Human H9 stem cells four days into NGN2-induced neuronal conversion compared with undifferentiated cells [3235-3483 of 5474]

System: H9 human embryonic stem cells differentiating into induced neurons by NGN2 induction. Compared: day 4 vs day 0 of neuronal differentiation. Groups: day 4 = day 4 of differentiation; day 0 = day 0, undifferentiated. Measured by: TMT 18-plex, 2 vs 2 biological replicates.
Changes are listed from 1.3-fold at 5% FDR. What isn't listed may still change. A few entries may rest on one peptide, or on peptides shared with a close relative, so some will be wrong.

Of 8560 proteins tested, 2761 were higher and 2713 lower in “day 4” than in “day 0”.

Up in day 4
* THEM4 (Acyl-coenzyme A thioesterase THEM4) | 1.7-fold, 2/2 agree
* RAPH1 (Ras-associated and pleckstrin homology domains-containing protein 1) | 1.7-fold, 2/2 agree
* NIT2 (Omega-amidase NIT2) | 1.7-fold, 2/2 agree
* RALGPS2 (Ras-specific guanine nucleotide-releasing factor RalGPS2) | 1.7-fold, 2/2 agree
* ZNF449 (Zinc finger protein 449) | 1.7-fold, 2/2 agree
* R3HCC1 (R3H and coiled-coil domain-containing protein 1) | 1.7-fold, 2/2 agree
* AP1M1 (AP-1 complex subunit mu-1) | 1.7-fold, 2/2 agree
* BLOC1S1 (Biogenesis of lysosome-related organelles complex 1 subunit 1) | 1.7-fold, 2/2 agree
* RUSF1 (RUS family member 1) | 1.7-fold, 2/2 agree
* PCIF1 (mRNA (2'-O-methyladenosine-N(6)-)-methyltransferase) | 1.7-fold, 2/2 agree
* CADM4 (Cell adhesion molecule 4) | 1.7-fold, 2/2 agree
* KIF5B (Kinesin-1 heavy chain) | 1.7-fold, 2/2 agree
* MT-ND5 (NADH-ubiquinone oxidoreductase chain 5) | 1.7-fold, 2/2 agree
* GLO1 (Lactoylglutathione lyase) | 1.7-fold, 2/2 agree
* COX7A2 (Cytochrome c oxidase subunit 7A2, mitochondrial) | 1.7-fold, 2/2 agree
* TNFRSF10B (Tumor necrosis factor receptor superfamily member 10B) | 1.7-fold, 2/2 agree
* UBTD2 (Ubiquitin domain-containing protein 2) | 1.7-fold, 2/2 agree
* SSBP3 (Single-stranded DNA-binding protein 3) | 1.7-fold, 2/2 agree
* CAP2 (Adenylyl cyclase-associated protein 2) | 1.7-fold, 2/2 agree
* PPP3CC (Serine/threonine-protein phosphatase 2B catalytic subunit gamma isoform) | 1.7-fold, 2/2 agree
* CORO1B (Coronin-1B) | 1.7-fold, 2/2 agree
* RHOC (Rho-related GTP-binding protein RhoC) | 1.7-fold, 2/2 agree
* STRIP2 (Striatin-interacting protein 2) | 1.7-fold, 2/2 agree
* ST3GAL2 (CMP-N-acetylneuraminate-beta-galactosamide-alpha-2,3-sialyltransferase 2) | 1.7-fold, 2/2 agree
* NUCB1 (Nucleobindin-1) | 1.7-fold, 2/2 agree
* SH2B1 (SH2B adapter protein 1) | 1.7-fold, 2/2 agree
* TIFA (TRAF-interacting protein with FHA domain-containing protein A) | 1.7-fold, 2/2 agree
* YIF1A (Protein YIF1A) | 1.7-fold, 2/2 agree
* YWHAE (14-3-3 protein epsilon) | 1.7-fold, 2/2 agree
* PVALB (Parvalbumin alpha) | 1.7-fold, 2/2 agree
* ZNF618 (Zinc finger protein 618) | 1.7-fold, 2/2 agree
* COMMD9 (COMM domain-containing protein 9) | 1.7-fold, 2/2 agree
* SIDT2 (SID1 transmembrane family member 2) | 1.7-fold, 2/2 agree
* VMP1 (Vacuole membrane protein 1) | 1.7-fold, 2/2 agree
* TMEM165 (Putative divalent cation/proton antiporter TMEM165) | 1.7-fold, 2/2 agree
* KLC4 (Kinesin light chain 4) | 1.7-fold, 2/2 agree
* ADAT1 (tRNA-specific adenosine deaminase 1) | 1.7-fold, 2/2 agree
* SNX13 (Sorting nexin-13) | 1.7-fold, 2/2 agree
* FMC1 (Protein FMC1 homolog) | 1.7-fold, 2/2 agree
* NDNF (Protein NDNF) | 1.7-fold, 2/2 agree
* PPP1R3F (Protein phosphatase 1 regulatory subunit 3F) | 1.7-fold, 2/2 agree
* TRAK2 (Trafficking kinesin-binding protein 2) | 1.7-fold, 2/2 agree
* ALDH9A1 (4-trimethylaminobutyraldehyde dehydrogenase) | 1.7-fold, 2/2 agree
* NEMP2 (Nuclear envelope integral membrane protein 2) | 1.7-fold, 2/2 agree
* MAPKBP1 (Mitogen-activated protein kinase-binding protein 1) | 1.7-fold, 2/2 agree
* COMMD7 (COMM domain-containing protein 7) | 1.7-fold, 2/2 agree
* RELA (Transcription factor p65) | 1.7-fold, 2/2 agree
* KIRREL1 (Kin of IRRE-like protein 1) | 1.7-fold, 2/2 agree
* BCL7C (B-cell CLL/lymphoma 7 protein family member C) | 1.7-fold, 2/2 agree
* ZC3H12C (Probable ribonuclease ZC3H12C) | 1.7-fold, 2/2 agree
* PCDHGB4 (Protocadherin gamma-B4) | 1.7-fold, 2/2 agree
* CEP44 (Centrosomal protein of 44 kDa) | 1.7-fold, 2/2 agree
* KIFAP3 (Kinesin-associated protein 3) | 1.7-fold, 2/2 agree
* VPS39 (Vam6/Vps39-like protein) | 1.7-fold, 2/2 agree
* ATAT1 (Alpha-tubulin N-acetyltransferase 1) | 1.7-fold, 2/2 agree
* GARNL3 (GTPase-activating Rap/Ran-GAP domain-like protein 3) | 1.7-fold, 2/2 agree
* RMND1 (Required for meiotic nuclear division protein 1 homolog) | 1.7-fold, 2/2 agree
* RAC1 (Ras-related C3 botulinum toxin substrate 1) | 1.7-fold, 2/2 agree
* FAM118A (Protein FAM118A) | 1.7-fold, 2/2 agree
* ARPC1A (Actin-related protein 2/3 complex subunit 1A) | 1.7-fold, 2/2 agree
* FHL1 (Four and a half LIM domains protein 1) | 1.7-fold, 2/2 agree
* WASH2P (WAS protein family homolog 2) | 1.7-fold, 2/2 agree
* RBSN (Rabenosyn-5) | 1.7-fold, 2/2 agree
* SIRPA (Tyrosine-protein phosphatase non-receptor type substrate 1) | 1.7-fold, 2/2 agree
* IGF2BP1 (Insulin-like growth factor 2 mRNA-binding protein 1) | 1.7-fold, 2/2 agree
* MT-ND4 (NADH-ubiquinone oxidoreductase chain 4) | 1.7-fold, 2/2 agree
* VPS51 (Vacuolar protein sorting-associated protein 51 homolog) | 1.7-fold, 2/2 agree
* DVL3 (Segment polarity protein dishevelled homolog DVL-3) | 1.7-fold, 2/2 agree
* CCDC102A (Coiled-coil domain-containing protein 102A) | 1.7-fold, 2/2 agree
* MRE11 (Double-strand break repair protein MRE11) | 1.7-fold, 2/2 agree
* TRIO (Triple functional domain protein) | 1.7-fold, 2/2 agree
* IFT20 (Intraflagellar transport protein 20 homolog) | 1.7-fold, 2/2 agree
* MIGA2 (Mitoguardin 2) | 1.7-fold, 2/2 agree
* MTF2 (Metal-response element-binding transcription factor 2) | 1.7-fold, 2/2 agree
* RUFY2 (RUN and FYVE domain-containing protein 2) | 1.7-fold, 2/2 agree
* PHF21A (PHD finger protein 21A) | 1.7-fold, 2/2 agree
* CACNA1H (Voltage-dependent T-type calcium channel subunit alpha-1H) | 1.7-fold, 2/2 agree
* HTATSF1 (17S U2 SnRNP complex component HTATSF1) | 1.7-fold, 2/2 agree
* AASDHPPT (L-aminoadipate-semialdehyde dehydrogenase-phosphopantetheinyl transferase) | 1.7-fold, 2/2 agree
* PRPF19 (Pre-mRNA-processing factor 19) | 1.7-fold, 2/2 agree
* GIT2 (ARF GTPase-activating protein GIT2) | 1.7-fold, 2/2 agree
* ATP6V0A1 (V-type proton ATPase 116 kDa subunit a 1) | 1.7-fold, 2/2 agree
* VAV2 (Guanine nucleotide exchange factor VAV2) | 1.7-fold, 2/2 agree
* TMEM205 (Transmembrane protein 205) | 1.7-fold, 2/2 agree
* MXRA8 (Matrix remodeling-associated protein 8) | 1.7-fold, 2/2 agree
* SEC22A (Vesicle-trafficking protein SEC22a) | 1.7-fold, 2/2 agree
* ST8SIA5 (Alpha-2,8-sialyltransferase 8E) | 1.7-fold, 2/2 agree
* POLK (DNA polymerase kappa) | 1.7-fold, 2/2 agree
* MIS12 (Protein MIS12 homolog) | 1.7-fold, 2/2 agree
* PIK3R1 (Phosphatidylinositol 3-kinase regulatory subunit alpha) | 1.7-fold, 2/2 agree
* CNPY3 (Protein canopy homolog 3) | 1.7-fold, 2/2 agree
* PRKX (cAMP-dependent protein kinase catalytic subunit PRKX) | 1.7-fold, 2/2 agree
* DIXDC1 (Dixin) | 1.7-fold, 2/2 agree
* COX7C (Cytochrome c oxidase subunit 7C, mitochondrial) | 1.7-fold, 2/2 agree
* DGLUCY (D-glutamate cyclase, mitochondrial) | 1.7-fold, 2/2 agree
* SEPTIN11 (Septin-11) | 1.7-fold, 2/2 agree
* NKIRAS1 (NF-kappa-B inhibitor-interacting Ras-like protein 1) | 1.7-fold, 2/2 agree
* MTA2 (Metastasis-associated protein MTA2) | 1.7-fold, 2/2 agree
* CALM3 (Calmodulin-3) | 1.7-fold, 2/2 agree
* ABLIM1 (Actin-binding LIM protein 1) | 1.7-fold, 2/2 agree
* FAM120B (Constitutive coactivator of peroxisome proliferator-activated receptor gamma) | 1.7-fold, 2/2 agree
* PTCH1 (Protein patched homolog 1) | 1.7-fold, 2/2 agree
* SMPDL3A (Cyclic GMP-AMP phosphodiesterase SMPDL3A) | 1.7-fold, 2/2 agree
* VPS35L (VPS35 endosomal protein-sorting factor-like) | 1.7-fold, 2/2 agree
* ARL3 (ADP-ribosylation factor-like protein 3) | 1.7-fold, 2/2 agree
* KIF5C (Kinesin heavy chain isoform 5C) | 1.7-fold, 2/2 agree
* EVI5L (EVI5-like protein) | 1.7-fold, 2/2 agree
* SEZ6 (Seizure protein 6 homolog) | 1.7-fold, 2/2 agree
* RNH1 (Ribonuclease inhibitor) | 1.7-fold, 2/2 agree
* LAMP1 (Lysosome-associated membrane glycoprotein 1) | 1.7-fold, 2/2 agree
* TMEM176B (Transmembrane protein 176B) | 1.7-fold, 2/2 agree
* VPS26C (Vacuolar protein sorting-associated protein 26C) | 1.7-fold, 2/2 agree
* GPSM1 (G-protein-signaling modulator 1) | 1.7-fold, 2/2 agree
* EIF4EBP2 (Eukaryotic translation initiation factor 4E-binding protein 2) | 1.7-fold, 2/2 agree
* CFAP20 (Cilia- and flagella-associated protein 20) | 1.7-fold, 2/2 agree
* MCFD2 (Multiple coagulation factor deficiency protein 2) | 1.7-fold, 2/2 agree
* TULP4 (Tubby-related protein 4) | 1.7-fold, 2/2 agree
* SNX19 (Sorting nexin-19) | 1.7-fold, 2/2 agree
* CORO1A (Coronin-1A) | 1.7-fold, 2/2 agree
* CPT2 (Carnitine O-palmitoyltransferase 2, mitochondrial) | 1.7-fold, 2/2 agree
* NIPSNAP2 (Protein NipSnap homolog 2) | 1.7-fold, 2/2 agree
* SLC35A1 (CMP-sialic acid transporter) | 1.7-fold, 2/2 agree
* MARCHF5 (E3 ubiquitin-protein ligase MARCHF5) | 1.7-fold, 2/2 agree
* VPS11 (Vacuolar protein sorting-associated protein 11 homolog) | 1.7-fold, 2/2 agree
* GOLGA1 (Golgin subfamily A member 1) | 1.7-fold, 2/2 agree

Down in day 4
* LGALS3 (Galectin-3) | 1.7-fold, 2/2 agree
* ADAR (Double-stranded RNA-specific adenosine deaminase) | 1.7-fold, 2/2 agree
* SLC25A38 (Mitochondrial glycine transporter) | 1.7-fold, 2/2 agree
* MCM3 (DNA replication licensing factor MCM3) | 1.7-fold, 2/2 agree
* TRIP10 (Cdc42-interacting protein 4) | 1.7-fold, 2/2 agree
* CDC37 (Hsp90 co-chaperone Cdc37) | 1.7-fold, 2/2 agree
* RPL31 (Large ribosomal subunit protein eL31) | 1.7-fold, 2/2 agree
* ENTPD7 (Ectonucleoside triphosphate diphosphohydrolase 7) | 1.7-fold, 2/2 agree
* FMNL1 (Formin-like protein 1) | 1.7-fold, 2/2 agree
* LARP1 (La-related protein 1) | 1.7-fold, 2/2 agree
* CCNH (Cyclin-H) | 1.7-fold, 2/2 agree
* PTBP1 (Polypyrimidine tract-binding protein 1) | 1.7-fold, 2/2 agree
* OGFOD1 (Prolyl 3-hydroxylase OGFOD1) | 1.7-fold, 2/2 agree
* COBL (Protein cordon-bleu) | 1.7-fold, 2/2 agree
* TMEM223 (Transmembrane protein 223) | 1.7-fold, 2/2 agree
* ZNFX1 (NFX1-type zinc finger-containing protein 1) | 1.7-fold, 2/2 agree
* RBM25 (RNA-binding protein 25) | 1.7-fold, 2/2 agree
* NCOA4 (Nuclear receptor coactivator 4) | 1.7-fold, 2/2 agree
* AKAP8 (A-kinase anchor protein 8) | 1.7-fold, 2/2 agree
* NOP16 (Nucleolar protein 16) | 1.7-fold, 2/2 agree
* L3HYPDH (Trans-3-hydroxy-L-proline dehydratase) | 1.7-fold, 2/2 agree
* CHORDC1 (Cysteine and histidine-rich domain-containing protein 1) | 1.7-fold, 2/2 agree
* MCF2L (Guanine nucleotide exchange factor DBS) | 1.7-fold, 2/2 agree
* RSF1 (Remodeling and spacing factor 1) | 1.7-fold, 2/2 agree
* HMGB3 (High mobility group protein B3) | 1.7-fold, 2/2 agree
* BEND3 (BEN domain-containing protein 3) | 1.7-fold, 2/2 agree
* EIF4A1 (Eukaryotic initiation factor 4A-I) | 1.7-fold, 2/2 agree
* HOMER2 (Homer protein homolog 2) | 1.7-fold, 2/2 agree
* EIF3G (Eukaryotic translation initiation factor 3 subunit G) | 1.7-fold, 2/2 agree
* NAA25 (N-alpha-acetyltransferase 25, NatB auxiliary subunit) | 1.7-fold, 2/2 agree
* NADK (NAD kinase) | 1.7-fold, 2/2 agree
* PUF60 (Poly(U)-binding-splicing factor PUF60) | 1.7-fold, 2/2 agree
* ZMYM2 (Zinc finger MYM-type protein 2) | 1.7-fold, 2/2 agree
* ZNF43 (Zinc finger protein 43) | 1.7-fold, 2/2 agree
* GPX7 (Glutathione peroxidase 7) | 1.7-fold, 2/2 agree
* COIL (Coilin) | 1.7-fold, 2/2 agree
* KRAS (GTPase KRas) | 1.7-fold, 2/2 agree
* RPS8 (Small ribosomal subunit protein eS8) | 1.7-fold, 2/2 agree
* LTV1 (Protein LTV1 homolog) | 1.7-fold, 2/2 agree
* RPS2 (Small ribosomal subunit protein uS5) | 1.7-fold, 2/2 agree
* METTL1 (tRNA (guanine-N(7)-)-methyltransferase) | 1.7-fold, 2/2 agree
* CTPS2 (CTP synthase 2) | 1.7-fold, 2/2 agree
* HSPH1 (Heat shock protein 105 kDa) | 1.7-fold, 2/2 agree
* EIF4G3 (Eukaryotic translation initiation factor 4 gamma 3) | 1.7-fold, 2/2 agree
* EPG5 (Ectopic P granules protein 5 homolog) | 1.6-fold, 2/2 agree
* RHEB (GTP-binding protein Rheb) | 1.6-fold, 2/2 agree
* SMPD2 (Sphingomyelin phosphodiesterase 2) | 1.6-fold, 2/2 agree
* DUSP11 (RNA/RNP complex-1-interacting phosphatase) | 1.6-fold, 2/2 agree
* EIF4G1 (Eukaryotic translation initiation factor 4 gamma 1) | 1.6-fold, 2/2 agree
* ATP5MG (ATP synthase F(0) complex subunit g, mitochondrial) | 1.6-fold, 2/2 agree
* MCM5 (DNA replication licensing factor MCM5) | 1.6-fold, 2/2 agree
* CSRP2 (Cysteine and glycine-rich protein 2) | 1.6-fold, 2/2 agree
* ARFGEF1 (Brefeldin A-inhibited guanine nucleotide-exchange protein 1) | 1.6-fold, 2/2 agree
* PJA1 (E3 ubiquitin-protein ligase Praja-1) | 1.6-fold, 2/2 agree
* RBMS1 (RNA-binding motif, single-stranded-interacting protein 1) | 1.6-fold, 2/2 agree
* CD2AP (CD2-associated protein) | 1.6-fold, 2/2 agree
* POLE3 (DNA polymerase epsilon subunit 3) | 1.6-fold, 2/2 agree
* MCMBP (Mini-chromosome maintenance complex-binding protein) | 1.6-fold, 2/2 agree
* RBM6 (RNA-binding protein 6) | 1.6-fold, 2/2 agree
* RPL10A (Large ribosomal subunit protein uL1) | 1.6-fold, 2/2 agree
* SELENOS (Selenoprotein S) | 1.6-fold, 2/2 agree
* RNF8 (E3 ubiquitin-protein ligase RNF8) | 1.6-fold, 2/2 agree
* LPCAT1 (Lysophosphatidylcholine acyltransferase 1) | 1.6-fold, 2/2 agree
* IDE (Insulin-degrading enzyme) | 1.6-fold, 2/2 agree
* HDAC10 (Polyamine deacetylase HDAC10) | 1.6-fold, 2/2 agree
* MRPL16 (Large ribosomal subunit protein uL16m) | 1.6-fold, 2/2 agree
* BRIP1 (Fanconi anemia group J protein) | 1.6-fold, 2/2 agree
* MED11 (Mediator of RNA polymerase II transcription subunit 11) | 1.6-fold, 2/2 agree
* N4BP2 (NEDD4-binding protein 2) | 1.6-fold, 2/2 agree
* ENPP5 (Ectonucleotide pyrophosphatase/phosphodiesterase family member 5) | 1.6-fold, 2/2 agree
* TNPO3 (Transportin-3) | 1.6-fold, 2/2 agree
* FDPS (Farnesyl pyrophosphate synthase) | 1.6-fold, 2/2 agree
* STAU1 (Double-stranded RNA-binding protein Staufen homolog 1) | 1.6-fold, 2/2 agree
* ORC4 (Origin recognition complex subunit 4) | 1.6-fold, 2/2 agree
* ZNF219 (Zinc finger protein 219) | 1.6-fold, 2/2 agree
* SYN2 (Synapsin-2) | 1.6-fold, 2/2 agree
* BARD1 (BRCA1-associated RING domain protein 1) | 1.6-fold, 2/2 agree
* CKAP5 (Cytoskeleton-associated protein 5) | 1.6-fold, 2/2 agree
* MACO1 (Macoilin) | 1.6-fold, 2/2 agree
* ACOT7 (Cytosolic acyl coenzyme A thioester hydrolase) | 1.6-fold, 2/2 agree
* STXBP3 (Syntaxin-binding protein 3) | 1.6-fold, 2/2 agree
* PTGES2 (Prostaglandin E synthase 2) | 1.6-fold, 2/2 agree
* MMTAG2 (Multiple myeloma tumor-associated protein 2) | 1.6-fold, 2/2 agree
* DRG1 (Developmentally-regulated GTP-binding protein 1) | 1.6-fold, 2/2 agree
* DHX37 (Probable ATP-dependent RNA helicase DHX37) | 1.6-fold, 2/2 agree
* OGT (UDP-N-acetylglucosamine--peptide N-acetylglucosaminyltransferase 110 kDa subunit) | 1.6-fold, 2/2 agree
* ANKRD40 (Ankyrin repeat domain-containing protein 40) | 1.6-fold, 2/2 agree
* NOL12 (Nucleolar protein 12) | 1.6-fold, 2/2 agree
* PLD2 (Phospholipase D2) | 1.6-fold, 2/2 agree
* GMPPA (Mannose-1-phosphate guanylyltransferase regulatory subunit alpha) | 1.6-fold, 2/2 agree
* JADE3 (Protein Jade-3) | 1.6-fold, 2/2 agree
* PAICS (Bifunctional phosphoribosylaminoimidazole carboxylase/phosphoribosylaminoimidazole succinocarboxamide synthetase) | 1.6-fold, 2/2 agree
* METAP1 (Methionine aminopeptidase 1) | 1.6-fold, 2/2 agree
* PXDN (Peroxidasin homolog) | 1.6-fold, 2/2 agree
* ADSS1 (Adenylosuccinate synthetase isozyme 1) | 1.6-fold, 2/2 agree
* RBM34 (RNA-binding protein 34) | 1.6-fold, 2/2 agree
* ALKBH7 (Alpha-ketoglutarate-dependent dioxygenase alkB homolog 7, mitochondrial) | 1.6-fold, 2/2 agree
* RAB11FIP1 (Rab11 family-interacting protein 1) | 1.6-fold, 2/2 agree
* PFN1 (Profilin-1) | 1.6-fold, 2/2 agree
* MRPS9 (Small ribosomal subunit protein uS9m) | 1.6-fold, 2/2 agree
* LIG3 (DNA ligase 3) | 1.6-fold, 2/2 agree
* GATAD2A (Transcriptional repressor p66-alpha) | 1.6-fold, 2/2 agree
* PRPF3 (U4/U6 small nuclear ribonucleoprotein Prp3) | 1.6-fold, 2/2 agree
* RPS21 (Small ribosomal subunit protein eS21) | 1.6-fold, 2/2 agree
* GPATCH8 (G patch domain-containing protein 8) | 1.6-fold, 2/2 agree
* TAF1C (TATA box-binding protein-associated factor RNA polymerase I subunit C) | 1.6-fold, 2/2 agree
* FASTKD5 (FAST kinase domain-containing protein 5, mitochondrial) | 1.6-fold, 2/2 agree
* SARAF (Store-operated calcium entry-associated regulatory factor) | 1.6-fold, 2/2 agree
* ZNF8 (Zinc finger protein 8) | 1.6-fold, 2/2 agree
* WARS1 (Tryptophan--tRNA ligase, cytoplasmic) | 1.6-fold, 2/2 agree
* PDLIM1 (PDZ and LIM domain protein 1) | 1.6-fold, 2/2 agree
* TCF20 (Transcription factor 20) | 1.6-fold, 2/2 agree
* MBOAT1 (Membrane-bound glycerophospholipid O-acyltransferase 1) | 1.6-fold, 2/2 agree
* TELO2 (Telomere length regulation protein TEL2 homolog) | 1.6-fold, 2/2 agree
* SCAF1 (Splicing factor, arginine/serine-rich 19) | 1.6-fold, 2/2 agree
* LRSAM1 (E3 ubiquitin-protein ligase LRSAM1) | 1.6-fold, 2/2 agree
* TIAM1 (Rho guanine nucleotide exchange factor TIAM1) | 1.6-fold, 2/2 agree
* CNPY2 (Protein canopy homolog 2) | 1.6-fold, 2/2 agree
* UTP25 (U3 small nucleolar RNA-associated protein 25 homolog) | 1.6-fold, 2/2 agree
* PSMD14 (26S proteasome non-ATPase regulatory subunit 14) | 1.6-fold, 2/2 agree
* DNAJA2 (DnaJ homolog subfamily A member 2) | 1.6-fold, 2/2 agree
* DONSON (Protein downstream neighbor of Son) | 1.6-fold, 2/2 agree
* B4GALNT4 (N-acetyl-beta-glucosaminyl-glycoprotein 4-beta-N-acetylgalactosaminyltransferase 1) | 1.6-fold, 2/2 agree
* PUSL1 (tRNA pseudouridine synthase-like 1) | 1.6-fold, 2/2 agree